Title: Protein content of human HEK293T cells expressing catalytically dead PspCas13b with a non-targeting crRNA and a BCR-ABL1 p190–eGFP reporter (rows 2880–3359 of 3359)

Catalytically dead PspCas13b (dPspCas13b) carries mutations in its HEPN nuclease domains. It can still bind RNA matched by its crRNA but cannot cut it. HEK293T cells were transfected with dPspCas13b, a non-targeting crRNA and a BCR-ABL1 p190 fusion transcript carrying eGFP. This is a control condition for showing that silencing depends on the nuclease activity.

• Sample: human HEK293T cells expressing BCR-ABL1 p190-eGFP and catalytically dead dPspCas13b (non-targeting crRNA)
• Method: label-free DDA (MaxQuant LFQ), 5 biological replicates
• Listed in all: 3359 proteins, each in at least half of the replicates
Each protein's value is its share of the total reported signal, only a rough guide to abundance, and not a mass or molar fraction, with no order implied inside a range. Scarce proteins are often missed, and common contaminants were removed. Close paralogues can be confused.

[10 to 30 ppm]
symbol,description
ABHD12,Lysophosphatidylserine lipase ABHD12
ABI1,Abl interactor 1
ABRAXAS2,BRISC complex subunit Abraxas 2
ACADS,"Short-chain specific acyl-CoA dehydrogenase, mitochondrial"
ACOX1,Peroxisomal acyl-coenzyme A oxidase 1
ACSF3,"Malonate--CoA ligase ACSF3, mitochondrial"
ACSL1,Long-chain-fatty-acid--CoA ligase 1
AGAP3,"Arf-GAP with GTPase, ANK repeat and PH domain-containing protein 3"
AIDA,"Axin interactor, dorsalization-associated protein"
ALDH4A1,"Delta-1-pyrroline-5-carboxylate dehydrogenase, mitochondrial"
AMFR,E3 ubiquitin-protein ligase AMFR
ANKHD1,Ankyrin repeat and KH domain-containing protein 1
ANKRD28,Serine/threonine-protein phosphatase 6 regulatory ankyrin repeat subunit A
AP1S2,AP-1 complex subunit sigma-2
APOOL,MICOS complex subunit MIC27
ARFGAP1,ADP-ribosylation factor GTPase-activating protein 1
ARHGEF1,Rho guanine nucleotide exchange factor 1
ARIH2,E3 ubiquitin-protein ligase ARIH2
ARMC8,Armadillo repeat-containing protein 8
ARMCX3,Armadillo repeat-containing X-linked protein 3
ARPIN,Arpin
ASCC2,Activating signal cointegrator 1 complex subunit 2
ASPSCR1,Tether containing UBX domain for GLUT4
ATG7,Ubiquitin-like modifier-activating enzyme ATG7
ATP11C,Phospholipid-transporting ATPase IG
ATP2B1,Plasma membrane calcium-transporting ATPase 1
ATPAF2,ATP synthase mitochondrial F1 complex assembly factor 2
AURKA,Aurora kinase A
BABAM1,BRISC and BRCA1-A complex member 1
BAIAP2,BAR/IMD domain-containing adapter protein 2
BCAS2,Pre-mRNA-splicing factor SPF27
BCKDHA,"2-oxoisovalerate dehydrogenase subunit alpha, mitochondrial"
BET1,BET1 homolog
BID,BH3-interacting domain death agonist
BIRC6,Dual E2 ubiquitin-conjugating enzyme/E3 ubiquitin-protein ligase BIRC6
BNIP1,Vesicle transport protein SEC20
BTAF1,TATA-binding protein-associated factor 172
C17orf75,Protein Njmu-R1
C2orf49,Ashwin
C5orf22,UPF0489 protein C5orf22
CAND2,Cullin-associated NEDD8-dissociated protein 2
CASK,Peripheral plasma membrane protein CASK
CASP6,Caspase-6
CBL,E3 ubiquitin-protein ligase CBL
CBX2,Chromobox protein homolog 2
CBX8,Chromobox protein homolog 8
CCDC137,Coiled-coil domain-containing protein 137
CCDC22,Coiled-coil domain-containing protein 22
CDC42EP1,Cdc42 effector protein 1
CDCA8,Borealin
CDK5RAP3,CDK5 regulatory subunit-associated protein 3
CDKAL1,Threonylcarbamoyladenosine tRNA methylthiotransferase
CENPF,Centromere protein F
CENPH,Centromere protein H
CENPM,Centromere protein M
CEP43,Centrosomal protein 43
CERS6,Ceramide synthase 6
CERT1,Ceramide transfer protein
CFAP36,Cilia- and flagella-associated protein 36
CHD8,Chromodomain-helicase-DNA-binding protein 8
CHDH,"Choline dehydrogenase, mitochondrial"
CHEK1,Serine/threonine-protein kinase Chk1
CHP1,Calcineurin B homologous protein 1
CHURC1-FNTB,Protein farnesyltransferase subunit beta
CKAP2,Cytoskeleton-associated protein 2
CLASP1,CLIP-associating protein 1
CLK2,Dual specificity protein kinase CLK2
CLPTM1L,Lipid scramblase CLPTM1L
CNOT10,CCR4-NOT transcription complex subunit 10
COG1,Conserved oligomeric Golgi complex subunit 1
COMMD4,COMM domain-containing protein 4
COX11,"Cytochrome c oxidase assembly protein COX11, mitochondrial"
COX5B,"Cytochrome c oxidase subunit 5B, mitochondrial"
CRAT,Carnitine O-acetyltransferase
CRLF3,Cytokine receptor-like factor 3
CRYZL1,Quinone oxidoreductase-like protein 1
CUL5,Cullin-5
CXorf38,Uncharacterized protein CXorf38
DCTD,Deoxycytidylate deaminase
DDX31,ATP-dependent DNA helicase DDX31
DDX55,ATP-dependent RNA helicase DDX55
DENND6A,Protein DENND6A
DERA,Deoxyribose-phosphate aldolase
DHODH,"Dihydroorotate dehydrogenase (quinone), mitochondrial"
DHRS7B,Dehydrogenase/reductase SDR family member 7B
DHTKD1,2-oxoadipate dehydrogenase complex component E1
DHX8,ATP-dependent RNA helicase DHX8
DICER1,Endoribonuclease Dicer
DLG1,Disks large homolog 1
DMAP1,DNA methyltransferase 1-associated protein 1
DNAJC13,DnaJ homolog subfamily C member 13
DNAJC17,DnaJ homolog subfamily C member 17
DPYSL4,Dihydropyrimidinase-related protein 4
DUS3L,tRNA-dihydrouridine(47) synthase [NAD(P)(+)]-like
DYNC2H1,Cytoplasmic dynein 2 heavy chain 1
EED,Polycomb protein EED
EFL1,Elongation factor-like GTPase 1
EGLN1,Egl nine homolog 1
EIF2B5,Translation initiation factor eIF2B subunit epsilon
ELOA,Elongin-A
EPN1,Epsin-1
EPS15,Epidermal growth factor receptor substrate 15
ERAL1,"GTPase Era, mitochondrial"
ERCC3,General transcription and DNA repair factor IIH helicase/translocase subunit XPB
ERLIN1,Erlin-1
ESS2,Splicing factor ESS-2 homolog
EXD2,Exonuclease 3'-5' domain-containing protein 2
EXOC3,Exocyst complex component 3
EXOC5,Exocyst complex component 5
FADS2,Acyl-CoA 6-desaturase
FAM91A1,Protein FAM91A1
FAR1,Fatty acyl-CoA reductase 1
FASTKD5,"FAST kinase domain-containing protein 5, mitochondrial"
FBXL18,F-box/LRR-repeat protein 18
FBXO3,F-box only protein 3
FHOD1,FH1/FH2 domain-containing protein 1
FIBP,Acidic fibroblast growth factor intracellular-binding protein
FLYWCH2,FLYWCH family member 2
FNTA,Protein farnesyltransferase/geranylgeranyltransferase type-1 subunit alpha
FUCA1,Tissue alpha-L-fucosidase
FUCA2,Plasma alpha-L-fucosidase
GADD45GIP1,Large ribosomal subunit protein mL64
GALM,Galactose mutarotase
GDAP1,Ganglioside-induced differentiation-associated protein 1
GDPD1,Lysophospholipase D GDPD1
GEMIN6,Gem-associated protein 6
GET4,Golgi to ER traffic protein 4 homolog
GFM2,"Ribosome-releasing factor 2, mitochondrial"
GLRX5,"Glutaredoxin-related protein 5, mitochondrial"
GNA13,Guanine nucleotide-binding protein subunit alpha-13
GOLGA2,Golgin subfamily A member 2
GOLPH3,Golgi phosphoprotein 3
GPALPP1,GPALPP motifs-containing protein 1
GPAT4,Glycerol-3-phosphate acyltransferase 4
GPD2,"Glycerol-3-phosphate dehydrogenase, mitochondrial"
GPX1,Glutathione peroxidase 1
GRPEL2,"GrpE protein homolog 2, mitochondrial"
GTPBP6,Putative GTP-binding protein 6
HAUS5,HAUS augmin-like complex subunit 5
HAUS6,HAUS augmin-like complex subunit 6
HDAC8,Histone deacetylase 8
HDHD3,Haloacid dehalogenase-like hydrolase domain-containing protein 3
HEXIM1,Protein HEXIM1
HINT2,Adenosine 5'-monophosphoramidase HINT2
HINT3,Adenosine 5'-monophosphoramidase HINT3
HIP1,Huntingtin-interacting protein 1
HIP1R,Huntingtin-interacting protein 1-related protein
HMCES,Abasic site processing protein HMCES
HMGCL,"Hydroxymethylglutaryl-CoA lyase, mitochondrial"
HS2ST1,Heparan sulfate 2-O-sulfotransferase 1
HSD17B11,Estradiol 17-beta-dehydrogenase 11
HTRA2,"Serine protease HTRA2, mitochondrial"
ICMT,Protein-S-isoprenylcysteine O-methyltransferase
IFRD2,Interferon-related developmental regulator 2
IKBKG,NF-kappa-B essential modulator
IMPACT,Protein IMPACT
INCENP,Inner centromere protein
INTS1,Integrator complex subunit 1
INTS4,Integrator complex subunit 4
INTS5,Integrator complex subunit 5
INTS9,Integrator complex subunit 9
IQGAP2,Ras GTPase-activating-like protein IQGAP2
ISCU,Iron-sulfur cluster assembly enzyme ISCU
ISY1,Pre-mRNA-splicing factor ISY1 homolog
ITCH,E3 ubiquitin-protein ligase Itchy homolog
IWS1,Protein IWS1 homolog
KDM2A,Lysine-specific demethylase 2A
KIAA2013,Uncharacterized protein KIAA2013
KIDINS220,Kinase D-interacting substrate of 220 kDa
KIF1A,Kinesin-like protein KIF1A
KIF22,Kinesin-like protein KIF22
KIF4A,Chromosome-associated kinesin KIF4A
KLC2,Kinesin light chain 2
KNOP1,Lysine-rich nucleolar protein 1
KNTC1,Kinetochore-associated protein 1
KRT8,"Keratin, type II cytoskeletal 8"
LANCL2,LanC-like protein 2
LASP1,LIM and SH3 domain protein 1
LCMT1,Leucine carboxyl methyltransferase 1
LEMD3,Inner nuclear membrane protein Man1
LIPA,Lysosomal acid lipase/cholesteryl ester hydrolase
LLGL1,Lethal(2) giant larvae protein homolog 1
LMAN2L,VIP36-like protein
LNPK,Endoplasmic reticulum junction formation protein lunapark
LRBA,Lipopolysaccharide-responsive and beige-like anchor protein
LRRC1,Leucine-rich repeat-containing protein 1
LSR,Lipolysis-stimulated lipoprotein receptor
MACF1,"Microtubule-actin cross-linking factor 1, isoforms 1/2/3/4/5"
MAN2B1,Lysosomal alpha-mannosidase
MAP2K3,Dual specificity mitogen-activated protein kinase kinase 3
MAP4K4/MINK1,Mitogen-activated protein kinase kinase kinase kinase 4
MARK2,Serine/threonine-protein kinase MARK2
MARS2,"Methionine--tRNA ligase, mitochondrial"
MCU,"Calcium uniporter protein, mitochondrial"
MEAF6,Chromatin modification-related protein MEAF6
MED1,Mediator of RNA polymerase II transcription subunit 1
MED14,Mediator of RNA polymerase II transcription subunit 14
MED15,Mediator of RNA polymerase II transcription subunit 15
MED17,Mediator of RNA polymerase II transcription subunit 17
METTL13,eEF1A lysine and N-terminal methyltransferase
METTL16,RNA N(6)-adenosine-methyltransferase METTL16
MGAT2,"Alpha-1,6-mannosyl-glycoprotein 2-beta-N-acetylglucosaminyltransferase"
MIA3,Transport and Golgi organization protein 1 homolog
MINPP1,Multiple inositol polyphosphate phosphatase 1
MKLN1,Muskelin
MMACHC,Cyanocobalamin reductase / alkylcobalamin dealkylase
MMUT,"Methylmalonyl-CoA mutase, mitochondrial"
MON2,Protein MON2 homolog
MPP1,55 kDa erythrocyte membrane protein
MPP2,MAGUK p55 subfamily member 2
MPZL1,Myelin protein zero-like protein 1
MRPL34,Large ribosomal subunit protein bL34m
MRPL50,Large ribosomal subunit protein mL50
MRPS21,Small ribosomal subunit protein bS21m
MTIF2,"Translation initiation factor IF-2, mitochondrial"
MTOR,Serine/threonine-protein kinase mTOR
MTPAP,"Poly(A) RNA polymerase, mitochondrial"
MTR,Methionine synthase
MVB12A,Multivesicular body subunit 12A
MYCBP2,E3 ubiquitin-protein ligase MYCBP2
NAA35,"N-alpha-acetyltransferase 35, NatC auxiliary subunit"
NADK2,"NAD kinase 2, mitochondrial"
NAF1,H/ACA ribonucleoprotein complex non-core subunit NAF1
NAGK,N-acetyl-D-glucosamine kinase
NAPG,Gamma-soluble NSF attachment protein
NBN,Nibrin
NCAPD3,Condensin-2 complex subunit D3
NCAPG2,Condensin-2 complex subunit G2
NCKIPSD,NCK-interacting protein with SH3 domain
NDUFAF1,"Complex I intermediate-associated protein 30, mitochondrial"
NDUFAF7,"Protein arginine methyltransferase NDUFAF7, mitochondrial"
NELFCD,Negative elongation factor C/D
NELFE,Negative elongation factor E
NEMF,Ribosome quality control complex subunit NEMF
NENF,Neudesin
NFYC,Nuclear transcription factor Y subunit gamma
NOM1,Nucleolar MIF4G domain-containing protein 1
NOP53,Ribosome biogenesis protein NOP53
NR2C2AP,Nuclear receptor 2C2-associated protein
NSMCE4A,Non-structural maintenance of chromosomes element 4 homolog A
NSUN4,5-cytosine rRNA methyltransferase NSUN4
NSUN5,28S rRNA (cytosine-C(5))-methyltransferase
NT5C,"5'(3')-deoxyribonucleotidase, cytosolic type"
NT5DC3,5'-nucleotidase domain-containing protein 3
NUBPL,Iron-sulfur cluster transfer protein NUBPL
NUCB1,Nucleobindin-1
NUDCD3,NudC domain-containing protein 3
ORC5,Origin recognition complex subunit 5
OSBPL8,Oxysterol-binding protein-related protein 8
OVCA2,Esterase OVCA2
PAK1,Serine/threonine-protein kinase PAK 1
PAK4,Serine/threonine-protein kinase PAK 4
PARP2,Poly [ADP-ribose] polymerase 2
PBRM1,Protein polybromo-1
PC,"Pyruvate carboxylase, mitochondrial"
PCF11,Pre-mRNA cleavage complex 2 protein Pcf11
PDIA5,Protein disulfide-isomerase A5
PDK1,"[Pyruvate dehydrogenase (acetyl-transferring)] kinase isozyme 1, mitochondrial"
PDXDC1,Pyridoxal-dependent decarboxylase domain-containing protein 1
PEX11B,Peroxisomal membrane protein 11B
PEX14,Peroxisomal membrane protein PEX14
PFKFB2,"6-phosphofructo-2-kinase/fructose-2,6-bisphosphatase 2"
PHIP,PH-interacting protein
PIK3C2A,Phosphatidylinositol 4-phosphate 3-kinase C2 domain-containing subunit alpha
PIK3R4,Phosphoinositide 3-kinase regulatory subunit 4
PLBD2,Putative phospholipase B-like 2
PLCB3,"1-phosphatidylinositol 4,5-bisphosphate phosphodiesterase beta-3"
PMM2,Phosphomannomutase 2
PNKP,Bifunctional polynucleotide phosphatase/kinase
POGZ,Pogo transposable element with ZNF domain
POLE,DNA polymerase epsilon catalytic subunit A
POLG,DNA polymerase subunit gamma-1
POLR1E,DNA-directed RNA polymerase I subunit RPA49
POLR2G,DNA-directed RNA polymerase II subunit RPB7
POLR3B,DNA-directed RNA polymerase III subunit RPC2
POLR3D,DNA-directed RNA polymerase III subunit RPC4
POP4,Ribonuclease P protein subunit p29
POP5,Ribonuclease P/MRP protein subunit POP5
PPCS,Phosphopantothenate--cysteine ligase
PPIL2,RING-type E3 ubiquitin-protein ligase PPIL2
PPM1A,Protein phosphatase 1A
PPOX,Protoporphyrinogen oxidase
PPP1R2B/PPP1R2,Protein phosphatase inhibitor 2 family member B
PPP6R1,Serine/threonine-protein phosphatase 6 regulatory subunit 1
PRKACB,cAMP-dependent protein kinase catalytic subunit beta
PRKCD,Protein kinase C delta type
PRORP,Mitochondrial ribonuclease P catalytic subunit
PRTFDC1,Phosphoribosyltransferase domain-containing protein 1
PRUNE1,Exopolyphosphatase PRUNE1
PSMF1,Proteasome inhibitor PI31 subunit
PSMG2,Proteasome assembly chaperone 2
PSMG4,Proteasome assembly chaperone 4
PTDSS1,Phosphatidylserine synthase 1
PTK2,Focal adhesion kinase 1
PTK7,Inactive tyrosine-protein kinase 7
PVR,Poliovirus receptor
QSOX2,Sulfhydryl oxidase 2
RAB13,Ras-related protein Rab-13
RAB29,Ras-related protein Rab-7L1
RABGGTB,Geranylgeranyl transferase type-2 subunit beta
RABL3,Rab-like protein 3
RADX,RPA-related protein RADX
RARS2,"Probable arginine--tRNA ligase, mitochondrial"
RAVER2,Ribonucleoprotein PTB-binding 2
RBBP6,E3 ubiquitin-protein ligase RBBP6
RBM19,Probable RNA-binding protein 19
RBM4B,RNA-binding protein 4B
RBM6,RNA-binding protein 6
RBMS1/RBMS3,"RNA-binding motif, single-stranded-interacting protein 1"
RBP1,Retinol-binding protein 1
RDH13,Retinol dehydrogenase 13
REPIN1,DNA-binding protein REPIN1
REXO4,RNA exonuclease 4
RFX1,MHC class II regulatory factor RFX1
RHOG,Rho-related GTP-binding protein RhoG
RHOT1,Mitochondrial Rho GTPase 1
RINT1,RAD50-interacting protein 1
RMDN3,Regulator of microtubule dynamics protein 3
RNASEH1,Ribonuclease H1
RNGTT,mRNA-capping enzyme
RNMT,mRNA cap guanine-N(7) methyltransferase
RP2,Protein XRP2
RPAP2,Putative RNA polymerase II subunit B1 CTD phosphatase RPAP2
RPF1,Ribosome production factor 1
RPTOR,Regulatory-associated protein of mTOR
RPUSD2,Pseudouridylate synthase RPUSD2
RPUSD3,Mitochondrial mRNA pseudouridine synthase RPUSD3
RRAGC/RRAGD,Ras-related GTP-binding protein C
RSRC2,Arginine/serine-rich coiled-coil protein 2
RTF1,RNA polymerase-associated protein RTF1 homolog
RTF2,Replication termination factor 2
RXRB,Retinoic acid receptor RXR-beta
SAP30BP,SAP30-binding protein
SARM1,NAD(+) hydrolase SARM1
SBNO1,Protein strawberry notch homolog 1
SCAF1,"Splicing factor, arginine/serine-rich 19"
SCAMP1,Secretory carrier-associated membrane protein 1
SCML2,Sex comb on midleg-like protein 2
SCYL2,SCY1-like protein 2
SDE2,Splicing regulator SDE2
SEC16A,Protein transport protein Sec16A
SEC24A,Protein transport protein Sec24A
SEC24D,Protein transport protein Sec24D
SELENBP1,Methanethiol oxidase
SERPINB1,Leukocyte elastase inhibitor
SH3GLB2,Endophilin-B2
SH3PXD2B,SH3 and PX domain-containing protein 2B
SKIC2,Superkiller complex protein 2
SKIC3,Superkiller complex protein 3
SKP2,S-phase kinase-associated protein 2
SLBP,Histone RNA hairpin-binding protein
SLC12A2,Solute carrier family 12 member 2
SLC25A17,Peroxisomal membrane protein PMP34
SLC25A19,Mitochondrial thiamine pyrophosphate carrier
SLC27A4,Long-chain fatty acid transport protein 4
SLC35A4,SLC35A4 upstream open reading frame protein
SLC4A7,Sodium bicarbonate cotransporter 3
SLC5A6,Sodium-dependent multivitamin transporter
SMARCD2,SWI/SNF-related matrix-associated actin-dependent regulator of chromatin subfamily D member 2
SMC5,Structural maintenance of chromosomes protein 5
SMCHD1,Structural maintenance of chromosomes flexible hinge domain-containing protein 1
SNTB2,Beta-2-syntrophin
SNX17,Sorting nexin-17
SPATS2L,SPATS2-like protein
SPDL1,Protein Spindly
SPEN,Msx2-interacting protein
SPIN1,Spindlin-1
SPRYD4,SPRY domain-containing protein 4
SPTBN2,"Spectrin beta chain, non-erythrocytic 2"
SRA1,Steroid receptor RNA activator 1
SRBD1,S1 RNA-binding domain-containing protein 1
SRCAP,Helicase SRCAP
SRPK2,SRSF protein kinase 2
STAU2,Double-stranded RNA-binding protein Staufen homolog 2
STK4,Serine/threonine-protein kinase 4
STRIP1,Striatin-interacting protein 1
STX5,Syntaxin-5
STX7,Syntaxin-7
SULT1A1/SULT1A2,Sulfotransferase 1A1
SUN1,SUN domain-containing protein 1
SUZ12,Polycomb protein SUZ12
SWAP70,Switch-associated protein 70
TACC3,Transforming acidic coiled-coil-containing protein 3
TAF7,Transcription initiation factor TFIID subunit 7
TAF9B/TAF9,Transcription initiation factor TFIID subunit 9B
TANGO6,Transport and Golgi organization protein 6 homolog
TARBP1,tRNA (guanosine(18)-2'-O)-methyltransferase TARBP1
TASOR,Protein TASOR
TASOR2,Protein TASOR 2
TBC1D13,TBC1 domain family member 13
TBC1D24,TBC1 domain family member 24
TBC1D9B,TBC1 domain family member 9B
TCF25,Ribosome quality control complex subunit TCF25
TFAP2A/TFAP2E/TFAP2B,Transcription factor AP-2-alpha
THAP11,THAP domain-containing protein 11
TMED3,Transmembrane emp24 domain-containing protein 3
TMEM147,BOS complex subunit TMEM147
TMEM161A,Transmembrane protein 161A
TMEM165,Putative divalent cation/proton antiporter TMEM165
TMEM201,Transmembrane protein 201
TMEM38B,Trimeric intracellular cation channel type B
TMEM97,Sigma intracellular receptor 2
TMLHE,"Trimethyllysine dioxygenase, mitochondrial"
TMX2,Thioredoxin-related transmembrane protein 2
TMX3,Protein disulfide-isomerase TMX3
TMX4,Thioredoxin-related transmembrane protein 4
TNPO2,Transportin-2
TOE1,Target of EGR1 protein 1
TOMM7,Mitochondrial import receptor subunit TOM7 homolog
TONSL,Tonsoku-like protein
TOR1A,Torsin-1A
TOX4,TOX high mobility group box family member 4
TPMT,Thiopurine S-methyltransferase
TRAFD1,TRAF-type zinc finger domain-containing protein 1
TRAPPC1,Trafficking protein particle complex subunit 1
TRIM24,Transcription intermediary factor 1-alpha
TRIM27,Zinc finger protein RFP
TRMT2A,tRNA (uracil-5-)-methyltransferase homolog A
TRMT5,tRNA (guanine(37)-N(1))-methyltransferase
TRNT1,"CCA tRNA nucleotidyltransferase 1, mitochondrial"
TRUB1,Pseudouridylate synthase TRUB1
TSEN34,tRNA-splicing endonuclease subunit Sen34
TTC19,"Tetratricopeptide repeat protein 19, mitochondrial"
TTC27,Tetratricopeptide repeat protein 27
TTC5,Tetratricopeptide repeat protein 5
TTF2,Transcription termination factor 2
TUBGCP4,Gamma-tubulin complex component 4
UBAC2,Ubiquitin-associated domain-containing protein 2
UBE2Z,Ubiquitin-conjugating enzyme E2 Z
UBE3A,Ubiquitin-protein ligase E3A
UBXN7,UBX domain-containing protein 7
UFSP2,Ufm1-specific protease 2
UGT8,2-hydroxyacylsphingosine 1-beta-galactosyltransferase
UPF2,Regulator of nonsense transcripts 2
UQCC2,Ubiquinol-cytochrome c reductase complex assembly factor 2
USP19,Ubiquitin carboxyl-terminal hydrolase
USP47,Ubiquitin carboxyl-terminal hydrolase 47
USP48,Ubiquitin carboxyl-terminal hydrolase 48
UTRN,Utrophin
VPS18,Vacuolar protein sorting-associated protein 18 homolog
VPS26B,Vacuolar protein sorting-associated protein 26B
VPS26C,Vacuolar protein sorting-associated protein 26C
VPS33A,Vacuolar protein sorting-associated protein 33A
VPS33B,Vacuolar protein sorting-associated protein 33B
VPS35L,VPS35 endosomal protein-sorting factor-like
VPS36,Vacuolar protein-sorting-associated protein 36
VPS51,Vacuolar protein sorting-associated protein 51 homolog
VPS53,Vacuolar protein sorting-associated protein 53 homolog
WARS2,"Tryptophan--tRNA ligase, mitochondrial"
WASF2,Actin-binding protein WASF2
WASHC5,WASH complex subunit 5
WDR11,WD repeat-containing protein 11
WDR41,WD repeat-containing protein 41
WDR70,WD repeat-containing protein 70
WDR74,WD repeat-containing protein 74
WNK1,Serine/threonine-protein kinase WNK1
WRNIP1,ATPase WRNIP1
WTAP,Pre-mRNA-splicing regulator WTAP
XPC,DNA repair protein complementing XP-C cells
XPO4,Exportin-4
XRN1,5'-3' exoribonuclease 1
YEATS4,YEATS domain-containing protein 4
YIF1B,Protein YIF1B
ZBTB8OS,Protein archease
ZCCHC3,Zinc finger CCHC domain-containing protein 3
ZCCHC8,Zinc finger CCHC domain-containing protein 8
ZNF629,Zinc finger protein 629
ZWILCH,Protein zwilch homolog
ZYG11B,Protein zyg-11 homolog B

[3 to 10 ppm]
gene_name,protein_name
AFG2B,ATPase family gene 2 protein homolog B
AGTPBP1,Cytosolic carboxypeptidase 1
GGT7,Glutathione hydrolase 7
GTPBP10,GTP-binding protein 10
IFT56,Intraflagellar transport protein 56
IKBKB,Inhibitor of nuclear factor kappa-B kinase subunit beta
NBAS,NBAS subunit of NRZ tethering complex
NIPBL,Nipped-B-like protein
NUF2,Kinetochore protein Nuf2
SCFD2,Sec1 family domain-containing protein 2
TTI2,TELO2-interacting protein 2